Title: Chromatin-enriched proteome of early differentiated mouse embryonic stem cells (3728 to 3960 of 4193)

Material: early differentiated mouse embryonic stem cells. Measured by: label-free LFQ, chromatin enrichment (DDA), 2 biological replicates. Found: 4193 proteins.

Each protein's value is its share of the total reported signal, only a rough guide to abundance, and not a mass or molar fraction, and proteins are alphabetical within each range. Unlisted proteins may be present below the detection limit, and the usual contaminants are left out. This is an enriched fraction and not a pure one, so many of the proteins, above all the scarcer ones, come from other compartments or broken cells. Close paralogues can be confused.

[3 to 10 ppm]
5730507C01Rik (RIKEN cDNA 5730507C01 gene) [Q3UT17]; Abcb7 (Iron-sulfur clusters transporter ABCB7, mitochondrial) [Q61102]: known location: mitochondrion; Acad9 (Complex I assembly factor ACAD9, mitochondrial) [Q8JZN5]: known location: mitochondrion; Acadl (Long-chain specific acyl-CoA dehydrogenase, mitochondrial) [P51174]: known location: mitochondrion; Ado (2-aminoethanethiol dioxygenase) [Q6PDY2]; Agpat4 (1-acyl-sn-glycerol-3-phosphate acyltransferase delta) [Q8K4X7]: known location: endoplasmic reticulum; Akt2 (RAC-beta serine/threonine-protein kinase) [Q60823]: known location: cytoplasm and nucleus; Angptl2 (Angiopoietin-related protein 2) [Q9R045]: known location: secreted; Ap1s1 (AP-1 complex subunit sigma-1A) [P61967]: known location: Golgi and cytoplasmic vesicle membrane; Arfgap3 (ADP-ribosylation factor GTPase-activating protein 3) [Q9D8S3]: known location: cytoplasm and Golgi; Arhgap19 (Rho GTPase-activating protein 19) [Q8BRH3]; Arl2 (ADP-ribosylation factor-like protein 2) [Q9D0J4]: known location: mitochondrion and cytoplasm; Atf2 (Cyclic AMP-dependent transcription factor ATF-2) [P16951]: known location: nucleus and cytoplasm; Atg101 (Autophagy-related protein 101) [Q9D8Z6]: known location: cytoplasm and preautophagosomal structure; Atp5mk (ATP synthase F(0) complex subunit k, mitochondrial) [Q78IK2]: known location: mitochondrion; Auts2 (Autism susceptibility gene 2 protein homolog) [A0A087WPF7]: known location: nucleus and cytoplasm; Bach1 (Transcription regulator protein BACH1) [P97302]: known location: nucleus; Bcar1 (Breast cancer anti-estrogen resistance protein 1) [Q61140]: known location: cell junction and focal adhesion; Bcorl1 (BCL-6 corepressor-like protein 1) [A2AQH4]: known location: nucleus; Bnip1 (Vesicle transport protein SEC20) [Q6QD59]: known location: endoplasmic reticulum and mitochondrion; Brwd3 (Bromodomain and WD repeat-containing protein 3) [A2AHJ4]; Cab39 (Calcium-binding protein 39) [Q06138]: known location: cytoplasm; Cdc123 (Translation initiation factor eIF2 assembly protein) [Q8CII2]: known location: cytoplasm; Cdc7 (Cell division cycle 7-related protein kinase) [Q9Z0H0]: known location: nucleus; Cep170b (Centrosomal protein of 170 kDa protein B) [Q80U49]: known location: cytoplasm and cytoskeleton; Cep85 (Centrosomal protein of 85 kDa) [Q8BMK0]: known location: cytoplasm and cytoskeleton.
Cep97 (Centrosomal protein of 97 kDa) [Q9CZ62]: known location: cytoplasm and cytoskeleton; Chmp2a (Charged multivesicular body protein 2a) [Q9DB34]: known location: late endosome membrane and cytoplasm; Cluh (Clustered mitochondria protein homolog) [Q5SW19]: known location: cytoplasm and cytoplasmic granule; Cog6 (Conserved oligomeric Golgi complex subunit 6) [Q8R3I3]: known location: Golgi; Col2a1 (Collagen alpha-1(II) chain) [P28481]: known location: secreted and extracellular space; Cxxc5 (CXXC-type zinc finger protein 5) [Q91WA4]: known location: nucleus and cytoplasm; Cyria (CYFIP-related Rac1 interactor A) [Q8BHZ0]: known location: membrane; D030056L22Rik (Uncharacterized protein C9orf40 homolog) [Q8VCE4]; Dcxr (L-xylulose reductase) [Q91X52]: known location: membrane and apical cell membrane; Diaph3 (Protein diaphanous homolog 3) [Q9Z207]: known location: cytoplasm and nucleus; Dis3l2 (DIS3-like exonuclease 2) [Q8CI75]: known location: cytoplasm and p-body; Dnajb4 (DnaJ homolog subfamily B member 4) [Q9D832]: known location: cytoplasm and cell membrane; Dnajc10 (DnaJ homolog subfamily C member 10) [Q9DC23]: known location: endoplasmic reticulum; Dync2h1 (Cytoplasmic dynein 2 heavy chain 1) [Q45VK7]: known location: cytoplasm and cytoskeleton; E130308A19Rik (Uncharacterized protein KIAA1958 homolog) [Q8C4P0]; Ercc6l (DNA excision repair protein ERCC-6-like) [Q8BHK9]: known location: chromosome and centromere; Exo1 (Exonuclease 1) [Q9QZ11]: known location: nucleus; Fam91a1 (Protein FAM91A1) [Q3UVG3]: known location: Golgi and cytoplasmic vesicle; Fndc3a (Fibronectin type-III domain-containing protein 3A) [Q8BX90]: known location: Golgi; Gas2l3 (GAS2-like protein 3) [Q3UWW6]: known location: cytoplasm and cytoskeleton; Gca (Grancalcin) [Q8VC88]: known location: cytoplasm and cytoplasmic granule membrane; Gfpt2 (Glutamine--fructose-6-phosphate aminotransferase [isomerizing] 2) [Q9Z2Z9]; Gfus (GDP-L-fucose synthase) [P23591]; Git2 (ARF GTPase-activating protein GIT2) [Q9JLQ2]; Gm49359 (Zinc finger protein 935) [Q14DI0]; Gmnn (Geminin) [O88513]: known location: cytoplasm and nucleus.
Gnas (Guanine nucleotide-binding protein G(s) subunit alpha isoforms short) [P63094]: known location: cell membrane; Gpc3 (Glypican-3) [Q8CFZ4]: known location: cell membrane; Guk1 (Guanylate kinase) [Q64520]: known location: photoreceptor inner segment and cytoplasm; Heatr6 (HEAT repeat-containing protein 6) [Q6P1G0]; Ipo13 (Importin-13) [Q8K0C1]: known location: cytoplasm and nucleus; Itprid2 (Protein ITPRID2) [Q922B9]: known location: cytoplasm; Kat2b (Histone acetyltransferase KAT2B) [Q9JHD1]: known location: nucleus and cytoplasm; Klf4 (Krueppel-like factor 4) [Q60793]: known location: nucleus and cytoplasm; Klhdc2 (Kelch domain-containing protein 2) [Q4G5Y1]: known location: nucleus; Klhl22 (Kelch-like protein 22) [Q99JN2]: known location: cytoplasm and cytosol; Lcmt1 (Leucine carboxyl methyltransferase 1) [A2RTH5]; Limd1 (LIM domain-containing protein 1) [Q9QXD8]: known location: cytoplasm and nucleus; Lrba (Lipopolysaccharide-responsive and beige-like anchor protein) [Q9ESE1]: known location: cell membrane and endoplasmic reticulum; Lrch3 (DISP complex protein LRCH3) [Q8BVU0]: known location: cytoplasm; Lsm14b (Protein LSM14 homolog B) [Q8CGC4]: known location: cytoplasm and cytoplasmic ribonucleoprotein granule; Map2 (Microtubule-associated protein 2) [P20357]: known location: cytoplasm and cytoskeleton; Map3k4 (Mitogen-activated protein kinase kinase kinase 4) [O08648]: known location: cytoplasm and perinuclear region; Mcrip1 (Mapk-regulated corepressor-interacting protein 1) [Q3UGS4]: known location: nucleus and cytoplasm; Me2 (NAD-dependent malic enzyme, mitochondrial) [Q99KE1]: known location: mitochondrion; Mis12 (Protein MIS12 homolog) [Q9CY25]: known location: chromosome and centromere; Mllt6 (Myeloid/lymphoid or mixed-lineage leukemia; translocated to, 6) [B1AR09]; Mpdz (Multiple PDZ domain protein) [Q8VBX6]: known location: cell membrane and apical cell membrane; Mpi (Mannose-6-phosphate isomerase) [Q924M7]: known location: cytoplasm; Mrps23 (Small ribosomal subunit protein mS23) [Q8VE22]: known location: mitochondrion; Mycbp2 (E3 ubiquitin-protein ligase MYCBP2) [Q7TPH6]: known location: nucleus and cell projection; Myof (Myoferlin) [Q69ZN7]: known location: cell membrane and nucleus.
Nabp1 (SOSS complex subunit B2) [Q8BGW5]: known location: nucleus; Ndufa9 (NADH dehydrogenase [ubiquinone] 1 alpha subcomplex subunit 9, mitochondrial) [Q9DC69]: known location: mitochondrion; Nectin2 (Nectin-2) [P32507]: known location: cell membrane; Nefm (Neurofilament medium polypeptide) [P08553]: known location: cytoplasm and cytoskeleton; Nek6 (Serine/threonine-protein kinase Nek6) [Q9ES70]: known location: cytoplasm and nucleus; Nfkb1 (Nuclear factor NF-kappa-B p105 subunit) [P25799]: known location: cytoplasm and nucleus; Nnt (NAD(P) transhydrogenase, mitochondrial) [Q61941]: known location: mitochondrion; Nucb1 (Nucleobindin-1) [Q02819]: known location: Golgi and cytoplasm; Nynrin (Protein NYNRIN) [Q5DTZ0]: known location: membrane; Oxct1 (Succinyl-CoA:3-ketoacid coenzyme A transferase 1, mitochondrial) [Q9D0K2]: known location: mitochondrion; Pals2 (Protein PALS2) [Q9JLB0]: known location: membrane; Parp9 (Protein mono-ADP-ribosyltransferase PARP9) [Q8CAS9]: known location: cytoplasm and cytosol; Pdcl (Phosducin-like protein) [Q9DBX2]: known location: cell projection and cilium; Peg10 (Retrotransposon-derived protein PEG10) [Q7TN75]: known location: extracellular vesicle membrane and cytoplasm; Phf19 (PHD finger protein 19) [Q9CXG9]: known location: nucleus; Pibf1 (Progesterone immunomodulatory binding factor 1) [E9Q6K3]; Pigs (GPI-anchor transamidase component PIGS) [Q6PD26]: known location: endoplasmic reticulum; Pkn1 (Serine/threonine-protein kinase N1) [P70268]: known location: cytoplasm and nucleus; Pla2g6 (85/88 kDa calcium-independent phospholipase A2) [P97819]: known location: cytoplasm and cell membrane; Pmpca (Mitochondrial-processing peptidase subunit alpha) [Q9DC61]: known location: mitochondrion; Polr2k (DNA-directed RNA polymerases I, II, and III subunit RPABC4) [Q63871]: known location: nucleus and nucleolus; Prdm15 (PR domain zinc finger protein 15) [E9Q8T2]: known location: nucleus; Prkag1 (5'-AMP-activated protein kinase subunit gamma-1) [O54950]; Prmt9 (Protein arginine N-methyltransferase 9) [Q3U3W5]: known location: cytoplasm; Ptcd3 (Small ribosomal subunit protein mS39) [Q14C51]: known location: mitochondrion; Ptn (Pleiotrophin) [P63089]: known location: secreted.
Ptpn14 (Tyrosine-protein phosphatase non-receptor type 14) [Q62130]: known location: cytoplasm and cytoskeleton; Ptprf (Receptor-type tyrosine-protein phosphatase F) [A2A8L5]: known location: membrane; Pygo2 (Pygopus 2) [Q3V113]; Pym1 (Partner of Y14 and mago) [Q8CHP5]: known location: cytoplasm and nucleus; Rad51c (DNA repair protein RAD51 homolog 3) [Q924H5]: known location: nucleus and cytoplasm; Radil (Ras-associating and dilute domain-containing protein) [Q69Z89]; Ranbp9 (Ran-binding protein 9) [P69566]: known location: cytoplasm and cell membrane; Rbak (RB-associated KRAB zinc finger protein) [Q8BQC8]: known location: nucleus; Rbms1 (RNA-binding motif, single-stranded-interacting protein 1) [Q91W59]: known location: nucleus; Rbms2 (RNA-binding motif, single-stranded-interacting protein 2) [Q8VC70]: known location: nucleus; Rbmx (RNA-binding motif protein, X chromosome) [Q9WV02]: known location: nucleus; Rev3l (DNA polymerase zeta catalytic subunit) [Q61493]: known location: nucleus; Rexo1 (RNA exonuclease 1 homolog) [Q7TT28]: known location: nucleus; Rnf17 (RING finger protein 17) [Q99MV7]: known location: cytoplasm and nucleus; Rnf8 [E0CXC2]; Rpl38 (Large ribosomal subunit protein eL38) [Q9JJI8]: known location: cytoplasm; Rrm2 (Ribonucleoside-diphosphate reductase subunit M2) [P11157]: known location: cytoplasm and nucleus; Sar1b (Small COPII coat GTPase SAR1B) [Q9CQC9]: known location: endoplasmic reticulum and Golgi; Septin8 (Septin-8) [Q8CHH9]: known location: cytoplasm and cytoskeleton; Sipa1l2 (Signal-induced proliferation-associated 1-like protein 2) [Q80TE4]; Slc25a1 (Tricarboxylate transport protein, mitochondrial) [Q8JZU2]: known location: mitochondrion; Slf2 (SMC5-SMC6 complex localization factor protein 2) [Q6P9P0]: known location: nucleus and pml body; Smap1 (Stromal membrane-associated protein 1) [Q91VZ6]: known location: cell membrane; Smg8 (Nonsense-mediated mRNA decay factor SMG8) [Q8VE18]; Stk26 (Serine/threonine-protein kinase 26) [Q99JT2]: known location: cytoplasm and Golgi; Syne1 (Nesprin-1) [Q6ZWR6]: known location: nucleus and cytoplasm.
Tab1 (TGF-beta-activated kinase 1 and MAP3K7-binding protein 1) [Q8CF89]: known location: cytoplasm and cytosol; Taok3 (Serine/threonine-protein kinase TAO3) [Q8BYC6]: known location: cytoplasm and cell membrane; Tdrd3 (Tudor domain-containing protein 3) [Q91W18]: known location: cytoplasm and nucleus; Tent2 (Poly(A) RNA polymerase GLD2) [Q91YI6]: known location: cytoplasm and nucleus; Tmem11 (Transmembrane protein 11, mitochondrial) [Q8BK08]: known location: mitochondrion; Tradd (Tumor necrosis factor receptor type 1-associated DEATH domain protein) [Q3U0V2]: known location: nucleus and cytoplasm; Traip (E3 ubiquitin-protein ligase TRAIP) [Q8VIG6]: known location: nucleus and nucleoplasm; Trappc11 (Trafficking protein particle complex subunit 11) [B2RXC1]: known location: Golgi; Trmt13 (tRNA:m(4)X modification enzyme TRM13 homolog) [Q8BYH3]; Tubgcp4 (Gamma-tubulin complex component 4) [Q9D4F8]: known location: cytoplasm and cytoskeleton; Txlng (Gamma-taxilin) [Q8BHN1]: known location: nucleus and cytoplasm; Txnip (Thioredoxin-interacting protein) [Q8BG60]: known location: cytoplasm; Ube2t (Ubiquitin-conjugating enzyme E2 T) [Q9CQ37]: known location: nucleus; Ubl4a (Ubiquitin-like protein 4A) [P21126]: known location: cytoplasm and cytosol; Ufl1 (E3 UFM1-protein ligase 1) [Q8CCJ3]: known location: endoplasmic reticulum and cytoplasm; Vps11 (Vacuolar protein sorting-associated protein 11 homolog) [Q91W86]: known location: late endosome membrane and lysosome; Vps26a (Vacuolar protein sorting-associated protein 26A) [P40336]: known location: cytoplasm and endosome membrane; Wdr11 (WD repeat-containing protein 11) [Q8K1X1]: known location: cytoplasm and cytoskeleton; Ybx3 (Y-box-binding protein 3) [Q9JKB3]: known location: cytoplasm and nucleus; Yju2b (Probable splicing factor YJU2B) [Q9D516]: known location: nucleus; Zc2hc1a (Zinc finger C2HC domain-containing protein 1A) [Q8BJH1]; Zfand6 (AN1-type zinc finger protein 6) [Q9DCH6]: known location: cytoplasm; Zfhx2 (Zinc finger homeobox protein 2) [Q2MHN3]: known location: nucleus; Zfp981 (Zinc finger protein 981) [A2A8V7].

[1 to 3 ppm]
Acads (Short-chain specific acyl-CoA dehydrogenase, mitochondrial) [Q07417]: known location: mitochondrion; Acsl1 (Long-chain-fatty-acid--CoA ligase 1) [P41216]: known location: mitochondrion and peroxisome; Afg3l2 (Mitochondrial inner membrane m-AAA protease component AFG3L2) [Q8JZQ2]: known location: mitochondrion; Aldh4a1 (Delta-1-pyrroline-5-carboxylate dehydrogenase, mitochondrial) [Q8CHT0]: known location: mitochondrion; Angel2 (Protein angel homolog 2) [Q8K1C0]; Arl1 (ADP-ribosylation factor-like protein 1) [P61211]: known location: Golgi and membrane; Arl6ip5 (PRA1 family protein 3) [Q8R5J9]: known location: endoplasmic reticulum and cell membrane; Arrb2 (Beta-arrestin-2) [Q91YI4]: known location: cytoplasm and nucleus; Babam1 (BRISC and BRCA1-A complex member 1) [Q3UI43]: known location: cytoplasm and nucleus; Casz1 (Zinc finger protein castor homolog 1) [Q9CWL2]: known location: nucleus; Ccdc59 (Thyroid transcription factor 1-associated protein 26) [Q8R2N0]: known location: nucleus; Cdh11 (Cadherin-11) [P55288]: known location: cell membrane; Chmp1a (Charged multivesicular body protein 1a) [Q921W0]: known location: cytoplasm and endosome membrane; Cog8 (Conserved oligomeric Golgi complex subunit 8) [Q9JJA2]: known location: Golgi; Col11a1 (Collagen alpha-1(XI) chain) [Q61245]: known location: secreted and extracellular space; Commd8 (COMM domain-containing protein 8) [Q9CZG3]: known location: cytoplasm and nucleus; Crmp1 (Dihydropyrimidinase-related protein 1) [P97427]: known location: cytoplasm and cytoskeleton; Cryzl1 (Quinone oxidoreductase-like protein 1) [Q921W4]: known location: early endosome; Dgcr6 (Protein DGCR6) [O35347].
Epb41l5 (Band 4.1-like protein 5) [Q8BGS1]: known location: cytoplasm and cell junction; Fabp3 (Fatty acid-binding protein, heart) [P11404]: known location: cytoplasm; Fbh1 (F-box DNA helicase 1) [Q8K2I9]: known location: nucleus and chromosome; Fbxw11 (F-box/WD repeat-containing protein 11) [Q5SRY7]: known location: cytoplasm and nucleus; Fhip2a (FHF complex subunit HOOK interacting protein 2A) [Q8CDM8]; Foxa1 (Hepatocyte nuclear factor 3-alpha) [P35582]: known location: nucleus; Gm10778 (Predicted gene 10778) [F8VPU7]; Gstm3 (Glutathione S-transferase Mu 3) [P19639]: known location: cytoplasm; Gtf2h4 (General transcription factor IIH subunit 4) [O70422]: known location: nucleus; Haus5 (HAUS augmin-like complex subunit 5) [Q9D786]: known location: cytoplasm and cytoskeleton; Hebp1 (Heme-binding protein 1) [Q9R257]: known location: cytoplasm; Hif1a (Hypoxia-inducible factor 1-alpha) [Q61221]: known location: cytoplasm and nucleus; Itgav (Integrin alpha-V) [P43406]: known location: cell membrane and cell junction; Kbtbd2 (Kelch repeat and BTB domain-containing protein 2) [G3X9X1]; Lmo4 (LIM domain transcription factor LMO4) [P61969]; Lzts2 (Leucine zipper putative tumor suppressor 2) [Q91YU6]: known location: cytoplasm and cytoskeleton; Mark3 (MAP/microtubule affinity-regulating kinase 3) [Q03141]: known location: cell membrane and cell projection; Med10 (Mediator of RNA polymerase II transcription subunit 10) [Q9CXU0]: known location: nucleus; Mthfd2 (Bifunctional methylenetetrahydrofolate dehydrogenase/cyclohydrolase, mitochondrial) [P18155]: known location: mitochondrion.
Mzt2 (Mitotic-spindle organizing protein 2) [Q9CQ25]: known location: cytoplasm and cytoskeleton; N4bp3 (NEDD4-binding protein 3) [Q8C7U1]: known location: cytoplasmic vesicle and cell projection; Nab1 (NGFI-A-binding protein 1) [Q61122]: known location: nucleus; Nck2 (Cytoplasmic protein NCK2) [O55033]: known location: cytoplasm and endoplasmic reticulum; Ndufs3 (NADH dehydrogenase [ubiquinone] iron-sulfur protein 3, mitochondrial) [Q9DCT2]: known location: mitochondrion; Palb2 (Partner and localizer of BRCA2) [Q3U0P1]: known location: nucleus; Patl1 (Protein PAT1 homolog 1) [Q3TC46]: known location: cytoplasm and p-body; Pcbp3 (Poly(rC)-binding protein 3) [P57722]: known location: cytoplasm; Pdcd10 (Programmed cell death protein 10) [Q8VE70]: known location: cytoplasm and Golgi; Pdxk (Pyridoxal kinase) [Q8K183]: known location: cytoplasm and cytosol; Pfkp (ATP-dependent 6-phosphofructokinase, platelet type) [Q9WUA3]: known location: cytoplasm; Pias3 (E3 SUMO-protein ligase PIAS3) [O54714]: known location: cytoplasm and nucleus; Polk (DNA polymerase kappa) [Q9QUG2]: known location: nucleus; Ppic (Peptidyl-prolyl cis-trans isomerase C) [P30412]: known location: cytoplasm; Ppp6c (Serine/threonine-protein phosphatase 6 catalytic subunit) [Q9CQR6]: known location: mitochondrion and cytoplasm; Prmt3 (Protein arginine N-methyltransferase 3) [Q922H1]: known location: cytoplasm and cytosol; Pycr3 (Pyrroline-5-carboxylate reductase 3) [Q9DCC4]: known location: cytoplasm; Rela (Transcription factor p65) [Q04207]: known location: nucleus and cytoplasm; Rev1 (DNA repair protein REV1) [Q920Q2]: known location: nucleus.
Rnf181 (E3 ubiquitin-protein ligase RNF181) [Q9CY62]; Rpp25 (Ribonuclease P protein subunit p25) [Q91WE3]: known location: nucleus and nucleolus; Rtn3 (Reticulon-3) [Q9ES97]: known location: endoplasmic reticulum and Golgi; Slbp (Histone RNA hairpin-binding protein) [P97440]: known location: cytoplasm and nucleus; Slc12a7 (Solute carrier family 12 member 7) [Q9WVL3]: known location: cell membrane; Slfn9 (Schlafen family member 9) [B1ARD6]: known location: cytoplasm; Smap2 (Stromal membrane-associated protein 2) [Q7TN29]: known location: cytoplasm; Ss18 (Protein SSXT) [Q62280]: known location: nucleus; Stx4 (Syntaxin-4) [P70452]: known location: cell membrane and cell projection; Tacc2 (Transforming, acidic coiled-coil containing protein 2) [E9Q8T1]; Tbc1d13 (TBC1 domain family member 13) [Q8R3D1]: known location: membrane and cytoplasm; Tmt1a (AAM-B protein) [Q5K4Q9]; Tp53bp2 (Apoptosis-stimulating of p53 protein 2) [Q8CG79]: known location: cytoplasm and perinuclear region; Trim2 (Tripartite motif-containing protein 2) [Q9ESN6]: known location: cytoplasm; Trio (Triple functional domain protein) [Q0KL02]: known location: cytoplasm and cell projection; Tshz3 (Teashirt homolog 3) [Q8CGV9]: known location: nucleus and cell projection; Tspyl1 (Testis-specific Y-encoded-like protein 1) [O88852]: known location: nucleus and nucleolus; Txndc12 (Thioredoxin domain-containing protein 12) [Q9CQU0]: known location: endoplasmic reticulum; Vma22 (Vacuolar ATPase assembly protein VMA22) [Q8VE99]: known location: endosome and lysosome.
Xrcc4 (DNA repair protein XRCC4) [Q924T3]: known location: nucleus and chromosome; Zfyve16 (Zinc finger FYVE domain-containing protein 16) [Q80U44]: known location: cytoplasm and early endosome membrane; Zscan4d (Zinc finger and SCAN domain containing protein 4D) [A7KBS4]: known location: nucleus and chromosome.